**Homo sapiens Conserved oligomeric Golgi complex subunit 1 (COG1) (entries 1 to 257 of 514)**

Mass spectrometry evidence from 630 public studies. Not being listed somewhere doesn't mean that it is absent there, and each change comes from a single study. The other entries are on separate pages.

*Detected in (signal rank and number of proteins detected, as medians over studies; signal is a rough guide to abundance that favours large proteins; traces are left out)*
* alveoli [#130 of 1400 (1 study)]
* small airway [#190 of 2600 (1 study)]
* epithelium overlying fibroblastic foci [#210 of 2500 (1 study)]
* testis [#460 of 5700 (1 study)]
* MCF7 and T47D cells [#660 of 7400 (1 study)]
* tumor pericytes [#620 of 5600 (1 study)]
* honeycomb cyst airway [#550 of 3500 (1 study)]
* K029A cells [#860 of 6600 (1 study)]
* VL-17A cells [#920 of 6100 (1 study)]
* THP-1 macrophages (Homo sapiens with Vaccinia virus) [#1000 of 7200 (1 study)]
* pancreatic stroma [#900 of 5300 (1 study)]
* mesangial cells [#1100 of 6800 (1 study)]
* D283 Med cells [#1300 of 9600 (1 study)]
* pleura [#1100 of 5500 (1 study)]
* urothelial cells (Homo sapiens with BK polyomavirus) [#1300 of 7500 (1 study)]
* urothelial cells [#1300 of 7500 (1 study)]
* H460 cells [#1200 of 6500 (1 study)]
* cultured breast cell line [#1300 of 6900 (1 study)]
* TIG-3 cells [#1300 of 6700 (1 study)]
* OCI-Ly1 cells [#1400 of 7900 (1 study)]
* EBC-1 cells [#1400 of 7100 (1 study)]
* patient-derived tumoroids [#1400 of 6600 (1 study)]
* fibroblasts (Homo sapiens with human cytomegalovirus) [#1400 of 6600 (1 study)]
* HFFF-TERT fibroblasts (Homo sapiens with Human betaherpesvirus 5) [#1500 of 7000 (2 studies)]
* intestinal epithelial cell monolayers [#1300 of 5500 (1 study)]
* LS180 cells [#1900 of 11000 (1 study)]
* RC-K8 cells [#1600 of 7800 (1 study)]
* TT cells [#1600 of 8100 (1 study)]
* vertebra bone marrow [#1300 of 5400 (1 study)]
* HFFF-TERT fibroblasts [#1600 of 6900 (2 studies, 1400 to 1700)]
* KYSE-270 cells [#1700 of 8300 (1 study)]
* HFFF-TERT fibroblasts (Homo sapiens with Vaccinia virus) [#1600 of 6900 (2 studies, 1500 to 1700)]
* 1BR3-hTERT cells [#1600 of 7400 (1 study)]
* pancreatic neuroendocrine neoplasm [#1600 of 7000 (1 study)]
* fibroblasts (Homo sapiens with Murine respirovirus) [#1600 of 7300 (1 study)]
* MDA-MB-231-LM2 cells [#1400 of 5600 (1 study)]
* A-498 cells [#1700 of 7400 (1 study)]
* HMy2.C1R cells [#1700 of 7700 (1 study)]
* SNU-C5 cells (Homo sapiens with Escherichia coli) [#1900 of 9100 (1 study)]
* pelvis bone marrow [#1500 of 5500 (1 study)]
* cardiac organoids [#1600 of 6600 (1 study)]
* NALM-6 cells [#1800 of 8100 (1 study)]
* COR-L24 cells [#1800 of 8500 (1 study)]
* PNT1A cells [#1500 of 5300 (1 study)]
* iPSC-derived neuronal cells [#1800 of 7600 (1 study)]
* bone marrow plasma cells [#1400 of 4400 (2 studies, 1200 to 1500)]
* ovarian clear cell carcinoma cells [#1600 of 6100 (1 study)]
* iPSC-derived dopaminergic neurons [#2000 of 8800 (1 study)]
* SU.86.86 cells [#1900 of 7900 (1 study)]
* tumor [#1700 of 6200 (1 study)]
* fibroblasts (Homo sapiens with Human betaherpesvirus 5) [#1800 of 6900 (1 study)]
* JJN-3 cells [#2000 of 8400 (1 study)]
* SK-MEL-28 cells [#2300 of 11000 (1 study)]
* renal proximal tubular epithelial cells [#1900 of 7500 (1 study)]
* HFFF2 cells (Homo sapiens with Human betaherpesvirus 5) [#1900 of 6800 (1 study)]
* SNU-C5 cells [#2000 of 8000 (1 study)]
* NCI-H1568 cells [#1900 of 7200 (1 study)]
* renal proximal tubular epithelial cells (Homo sapiens with BK polyomavirus) [#2000 of 7500 (1 study)]
* AsPC-1 cells [#1900 of 6700 (1 study)]
* 1321N1 cells [#2400 of 11000 (1 study)]
* intestinal organoid monolayers (Homo sapiens with microbial community) [#1800 of 6300 (1 study)]
* mammary epithelial and breast cancer cell lines [#1500 of 4300 (1 study)]
* NCI-H660 cells [#2200 of 9500 (1 study)]
* mesenchymal stem cells [#1900 of 6900 (2 studies, 1400 to 2500)]
* KM12 cells [#1700 of 5500 (2 studies, 1700 to 1800)]
* T2 cells [#1600 of 4700 (1 study)]
* Huh7 cells (Homo sapiens with MERS coronavirus) [#2000 of 6900 (1 study)]
* iPSC-derived endothelial cells [#1900 of 6700 (1 study)]
* synovial membrane [#2000 of 7000 (1 study)]
* articular chondrocytes [#2000 of 7200 (1 study)]
* nasal mucosa [#1500 of 4000 (1 study)]
* foreskin fibroblasts [#2100 of 7200 (1 study)]
* dermal microvascular endothelial cells [#2000 of 6500 (1 study)]
* colon mucosa [#1700 of 4900 (1 study)]
* Ramos cells [#2000 of 6600 (3 studies, 810 to 4200)]
* Ishikawa cells [#2100 of 6800 (1 study)]
* prostate tumor orthograft (Homo sapiens with Mus musculus) [#1400 of 3000 (1 study)]
* adrenal gland [#2100 of 6900 (2 studies, 2000 to 2200)]
* kidney tubular epithelial cells [#2400 of 9200 (1 study)]
* MCF10A cells [#2200 of 7200 (5 studies, 1500 to 4300)]
* MRC-5 cells (Homo sapiens with Simian adenovirus Y25 with Severe acute respiratory syndrome coronavirus 2) [#2000 of 5900 (1 study)]
* prostate cancer organoids [#2200 of 7100 (1 study)]
* retinal pigment epithelium [#2200 of 7100 (1 study)]
* colon goblet cells [#2100 of 6800 (1 study)]
* ARPE-19 cells [#2400 of 8300 (1 study)]
* embryoid bodies [#2200 of 7200 (1 study)]
* SW1990 cells [#2200 of 7000 (1 study)]
* SK-BR-3 cells [#2000 of 5700 (2 studies, 1300 to 2700)]
* NCI-H929 cells [#2500 of 8500 (1 study)]
* MRC-5 cells [#2100 of 5900 (1 study)]
* skeletal muscle [#1900 of 5100 (1 study)]
* lentoid bodies [#2500 of 8700 (1 study)]
* LS1034 cells [#2400 of 7900 (1 study)]
* pancreatic tumor [#2500 of 8200 (2 studies, 2300 to 2600)]
* VCaP cells [#2300 of 7100 (1 study)]
* enteroids [#2200 of 6300 (1 study)]
* MDA-MB-468 cells [#2000 of 5600 (5 studies, 1200 to 2400)]
* giant cell tumor of bone cells [#2300 of 7000 (1 study)]
* BT-20 cells [#2500 of 8100 (1 study)]
* SW1463 cells [#2600 of 8600 (1 study)]
* SCaBER cells [#2000 of 5400 (1 study)]
* osteoblasts [#2300 of 7100 (1 study)]
* placenta barrier model [#2300 of 7000 (1 study)]
* kidney cortex [#2200 of 6200 (1 study)]
* Huh7 cells (Homo sapiens with SARS coronavirus) [#2300 of 6500 (1 study)]
* head and neck squamous cell carcinoma tumor [#2700 of 9200 (1 study)]
* blood platelets [#1800 of 4100 (1 study)]
* Merkel cell carcinoma xenograft tumor (Homo sapiens with Mus musculus) [#3000 of 11000 (1 study)]
* MelJuSo cells [#2300 of 6700 (1 study)]
* HFFF2 cells [#2300 of 6700 (1 study)]
* lung [#2900 of 9800 (2 studies, 2000 to 3800)]
* NB1 cells [#2700 of 8300 (2 studies, 1500 to 3900)]
* GP2d cells [#2300 of 6200 (1 study)]
* PC-3 cells [#2400 of 6900 (7 studies, 1600 to 5100)]
* breast tumor [#2000 of 4700 (4 studies, 1900 to 2600)]
* skeletal muscle fibers [#1700 of 3200 (1 study)]
* BT-549 cells [#2500 of 7000 (3 studies, 1900 to 3100)]
* LNCaP cells [#2300 of 6100 (6 studies, 1800 to 2800)]
* intestine [#1500 of 2600 (1 study)]
* SaOS-2 cells [#2500 of 7000 (1 study)]
* prostate cancer cells [#2700 of 8400 (2 studies, 2400 to 3100)]
* cerebral organoids [#2600 of 7500 (3 studies, 2300 to 3800)]
* LNCaP AI cells [#2500 of 6700 (1 study)]
* NLF cells [#1800 of 3600 (1 study)]
* iPSC-derived neural cells [#2700 of 8300 (1 study)]
* bone marrow mesenchymal stem cells [#2200 of 5500 (2 studies, 2200 to 2300)]
* iPSC-derived cortical neurons [#2100 of 4600 (1 study)]
* HL-60 cells [#2300 of 5500 (4 studies, 910 to 3300)]
* MCF-7 cells [#2400 of 6100 (22 studies, middle half 2000 to 2800)]
* NCI-H292 cells [#2400 of 6000 (1 study)]
* organotypic epidermis [#2500 of 6700 (1 study)]
* 92-1 cells [#1700 of 2900 (1 study)]
* A549-ACE2 cells (Homo sapiens with Severe acute respiratory syndrome coronavirus 2) [#2400 of 6300 (1 study)]
* LM2 cells [#2600 of 7400 (1 study)]
* fibroblasts [#2300 of 5700 (4 studies, 1700 to 3300)]
* A549-ACE2 cells [#2500 of 6300 (1 study)]
* UPMD2 cells [#1700 of 3200 (1 study)]
* U-87 MG cells [#2800 of 7900 (2 studies, 2600 to 2900)]
* colon [#2100 of 4400 (3 studies, 2100 to 3500)]
* hTERT RPE-1 cells [#2700 of 7800 (2 studies, 1400 to 4100)]
* HEK293T cells (Homo sapiens with Severe acute respiratory syndrome coronavirus 2) [#2300 of 5200 (1 study)]
* A549 cells (Homo sapiens with Influenza A virus) [#3000 of 8800 (2 studies, 1700 to 4300)]
* iPSC-derived retinal pigment epithelium [#2700 of 7600 (1 study)]
* SNU-387 cells [#2500 of 6300 (2 studies, 2100 to 3000)]
* OE33 cells [#2300 of 5500 (1 study)]
* BJ-5ta cells [#2500 of 6400 (1 study)]
* kidney [#2300 of 5200 (2 studies, 2000 to 2600)]
* pancreas [#2500 of 6200 (3 studies, 2300 to 2800)]
* neural progenitor cells [#2800 of 7500 (2 studies, 2400 to 3100)]
* TEX cells [#2600 of 6800 (1 study)]
* medulloblastoma tumor [#2900 of 8300 (1 study)]
* WM239A cells [#2700 of 7200 (1 study)]
* KM12L4a cells [#2400 of 5600 (1 study)]
* HaCaT cells [#2900 of 8400 (3 studies, 2700 to 3700)]
* HT-1080 cells [#3000 of 8500 (2 studies, 2400 to 3600)]
* cartilage chondrocytes [#1800 of 3100 (1 study)]
* skin [#2200 of 4800 (1 study)]
* NCI-H2030 cells [#2600 of 6200 (1 study)]
* A549-hACE2 cells [#2700 of 6700 (1 study)]
* T47D cells [#2500 of 5700 (4 studies, 1100 to 2900)]
* A549-hACE2 cells (Homo sapiens with Severe acute respiratory syndrome coronavirus 2) [#2700 of 6700 (1 study)]
* colon organoids [#2400 of 5400 (2 studies, 1600 to 3200)]
* trophectoderm-like cells [#3100 of 8600 (1 study)]
* skin organoid epidermis [#2800 of 7100 (1 study)]
* Huh7 cells (Homo sapiens with Severe acute respiratory syndrome coronavirus 2) [#2900 of 7600 (1 study)]
* HFF-1 cells (Homo sapiens with Human betaherpesvirus 5) [#2400 of 5100 (1 study)]
* melanoma [#2900 of 7400 (2 studies, 2200 to 3500)]
* esophagus [#2600 of 5900 (2 studies, 1700 to 3400)]
* A673 cells [#2700 of 6300 (1 study)]
* embryonic stem cells [#2800 of 7200 (5 studies, 2400 to 4100)]
* low-grade serous ovarian cancer cells [#1900 of 3400 (1 study)]
* HFFF-TERT fibroblasts (Homo sapiens with human cytomegalovirus) [#2500 of 5800 (1 study)]
* cholangiocytes [#2900 of 7500 (1 study)]
* RKO cells [#2800 of 7000 (5 studies, 1800 to 3600)]
* right atrium [#2400 of 5200 (1 study)]
* Huh7 cells [#2900 of 7600 (7 studies, 1900 to 5400)]
* glioblastoma cells [#2900 of 7200 (3 studies, 2200 to 3100)]
* MCF7-TR cells [#1900 of 3100 (1 study)]
* UPMM2 cells [#1800 of 3000 (1 study)]
* exocrine pancreas parenchyma [#2600 of 5900 (1 study)]
* Hs 578T cells [#2500 of 5500 (1 study)]
* KM12SM cells [#2800 of 6700 (1 study)]
* HT-29 cells [#3100 of 8300 (4 studies, 1500 to 4400)]
* exocrine pancreas [#2600 of 5800 (2 studies, 2300 to 2900)]
* colorectal cancer organoids [#2700 of 6300 (2 studies, 2100 to 3300)]
* KBM-7 cells [#3000 of 7500 (1 study)]
* OV81.2 cells [#2900 of 7200 (1 study)]
* Panc 10.05 cells [#2600 of 5500 (1 study)]
* Caco-2 cells [#2900 of 6800 (3 studies, 660 to 3400)]
* HaCaT cells (Homo sapiens with Human alphaherpesvirus 1) [#2700 of 5800 (1 study)]
* midbrain organoids [#2800 of 6300 (1 study)]
* JeKo-1 cells [#2600 of 5500 (1 study)]
* osteosarcoma cells [#3000 of 7100 (1 study)]
* OVCAR-8 cells [#2800 of 6300 (2 studies, 2200 to 3500)]
* MIA PaCa-2 cells [#2900 of 6800 (5 studies, 1900 to 4600)]
* pancreatic islets [#2700 of 5800 (2 studies, 2500 to 2900)]
* jejunal enterocytes [#2800 of 6200 (1 study)]
* 22Rv1 cells [#2600 of 5200 (5 studies, 1300 to 3400)]
* glioma stem cells [#3000 of 7000 (3 studies, 2500 to 4200)]
* colorectal adenoma [#2600 of 5200 (2 studies, 2400 to 2800)]
* GSC456 glioblastoma stem cells [#3000 of 7000 (1 study)]
* SUM159PT cells [#2700 of 5600 (5 studies, 1300 to 3800)]
* HUVEC [#3100 of 7500 (4 studies, 2700 to 3800)]
* cultured adipocytes [#2800 of 6000 (1 study)]
* KM12C cells [#3000 of 6800 (1 study)]
* HepG2 cells [#2900 of 6400 (18 studies, middle half 2300 to 3300)]
* MD55A3 cells [#3200 of 7700 (1 study)]
* liver endothelial cells [#3300 of 8400 (1 study)]
* BT-474 cells [#2800 of 5800 (4 studies, 970 to 3100)]
* Calu-3 cells (Homo sapiens with Severe acute respiratory syndrome coronavirus 2) [#3100 of 7400 (3 studies, 2400 to 3200)]
* iPSC-derived astrocytes (Homo sapiens with JC polyomavirus) [#3200 of 7600 (1 study)]
* prefrontal cortex [#3300 of 8500 (1 study)]
* colorectal tumor [#3300 of 8000 (2 studies, 3200 to 3300)]
* MDA-MB-231 cells [#2900 of 6300 (16 studies, middle half 2400 to 3200)]
* HEK293T cells [#3000 of 6700 (24 studies, middle half 2300 to 3800)]
* aortic smooth muscle cells [#2600 of 5300 (1 study)]
* SW620 cells [#3100 of 7300 (2 studies)]
* lung tumor [#3000 of 6600 (3 studies, 2500 to 4200)]
* A549 cells (Homo sapiens with Simian adenovirus Y25 with Severe acute respiratory syndrome coronavirus 2) [#2900 of 6400 (1 study)]
* Flp-In T-REx 293 cells [#3300 of 8300 (1 study)]
* endothelial colony forming cells [#3300 of 8300 (1 study)]
* valve interstitial cells [#3200 of 7600 (1 study)]
* AML cells [#2800 of 5700 (1 study)]
* medulloblastoma [#3200 of 7700 (2 studies, 2900 to 3600)]
* aortic endothelial cells [#3400 of 8600 (1 study)]
* kidney tubulointerstitium [#3000 of 6800 (1 study)]
* skeletal muscle myotubes [#2200 of 3600 (1 study)]
* brain [#2700 of 5500 (2 studies, 2300 to 3100)]
* blood outgrowth endothelial cells [#3400 of 8300 (1 study)]
* RPE1 cells [#2000 of 2900 (1 study)]
* pancreatic duct-like organoids [#2600 of 5000 (2 studies, 2200 to 3000)]
* HCT116 cells [#3000 of 6700 (19 studies, middle half 2400 to 3100)]
* IMR-90 cells [#3200 of 7500 (1 study)]
* mammary xenograft tumor (Homo sapiens with Mus musculus) [#3400 of 8100 (1 study)]
* Calu-3 cells [#3200 of 7400 (2 studies)]
* LPS141 cells [#3100 of 6600 (1 study)]
* Capan-2 cells [#2600 of 4900 (1 study)]
* luminal progenitor cells [#2900 of 5800 (1 study)]
* cardiac endothelial cells [#3500 of 8400 (1 study)]
* MEL202 R625G-DEG cells [#3400 of 7900 (1 study)]
* DAOY cells [#3200 of 7000 (1 study)]
* pericytes [#3100 of 6500 (1 study)]
* 293T cells (Homo sapiens with Severe acute respiratory syndrome coronavirus 2) [#3300 of 7600 (1 study)]
* OECM-1 cells [#3100 of 6700 (1 study)]
* 293T cells [#3300 of 7600 (1 study)]
* PSN1 cells [#3600 of 8900 (1 study)]
* SK-N-BE(2) cells [#3300 of 7600 (1 study)]
* breast [#2900 of 5900 (1 study)]
* skin-derived mast cells [#2500 of 4100 (1 study)]
* induced hepatocytes [#2900 of 5900 (1 study)]
* dermal fibroblasts [#2900 of 5700 (5 studies, 1300 to 4200)]
* brain microvascular endothelial cells [#2800 of 5300 (3 studies, 2200 to 3300)]
* RERF-LC-KJ cells [#2200 of 3300 (1 study)]
* SK-MEL-2 cells [#3100 of 6600 (1 study)]
* iPSC-derived neurons [#3300 of 7400 (4 studies, 1100 to 4400)]
* Ewing sarcoma xenograft tumors (Homo sapiens with Mus musculus) [#2900 of 5600 (1 study)]
* HBEC3-KT cells [#2600 of 4600 (1 study)]